**Sus scrofa IGSF1, Immunoglobulin superfamily member 1 [ENSSSCP00000029317.4]**

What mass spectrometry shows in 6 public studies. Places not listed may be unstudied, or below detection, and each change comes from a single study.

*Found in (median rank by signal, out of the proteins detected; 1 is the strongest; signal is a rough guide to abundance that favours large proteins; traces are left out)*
• pituitary gland; no. 220 of 6400 (1 study)
• glomerulus; no. 440 of 1400 (1 study)
• cerebrospinal fluid; no. 450 of 740 (1 study)
• longissimus dorsi muscle; no. 1400 of 5100 (1 study)
• caudate nucleus; no. 2100 of 5100 (1 study)
• anterior pituitary cells; no. 2300 of 6400 (1 study)
• cerebral cortex; no. 3100 of 4600 (1 study)
• left atrium; no. 3500 of 5200 (1 study)

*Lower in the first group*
• 6 months vs 0 months old, large-body Lijiang pigs, in longissimus dorsi muscle of large-body Lijiang pigs: quantified only in large 0 mo (n=3)
• 6 months vs 0 months old, small-body Lijiang pigs, in longissimus dorsi muscle of small-body Lijiang pigs: quantified only in small 0 mo (n=3)